Title: Homo sapiens cDNA, FLJ95650, highly similar to Homo sapiens karyopherin (importin) beta 1 (KPNB1), mRNA (B2RBR9)

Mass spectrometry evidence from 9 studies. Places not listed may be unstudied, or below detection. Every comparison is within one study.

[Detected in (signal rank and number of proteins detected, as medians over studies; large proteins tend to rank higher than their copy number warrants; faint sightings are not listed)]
hTERT-BJ-5ta fibroblasts — #130 of 2300 (1 study)
coronary artery smooth muscle cells — #220 of 3600 (2 studies, 180 to 260)
T2 cells — #360 of 4700 (1 study)
gingival fibroblasts (Homo sapiens with Human alphaherpesvirus 1) — #380 of 5200 (1 study)
craniopharyngioma — #500 of 5300 (1 study)
liver microtissues — #630 of 1300 (1 study)

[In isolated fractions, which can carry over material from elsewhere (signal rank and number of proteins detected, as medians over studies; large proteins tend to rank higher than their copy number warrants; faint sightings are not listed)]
RPE-1 cells, cell-derived extracellular matrix — #320 of 1200 (1 study)

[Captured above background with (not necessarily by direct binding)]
anti-FLAG (FLAG-TCF7L1) pull-down vs IgG control [chromatin immunoprecipitates from doxycycline-induced human H9-TCF7L1 embryonic stem cells]: 12x (n=3)